Glycine max P01064 Bowman-Birk type proteinase inhibitor D-II

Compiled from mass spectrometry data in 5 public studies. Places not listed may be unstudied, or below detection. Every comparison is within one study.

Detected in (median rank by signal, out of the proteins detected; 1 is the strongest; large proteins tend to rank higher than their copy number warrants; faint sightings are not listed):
alternative protein food | rank 34 of 4300 (1 study)
seed | rank 28 of 1800 (2 studies, 23 to 34)
tofu | rank 26 of 1300 (1 study)
soy milk | rank 16 of 160 (1 study)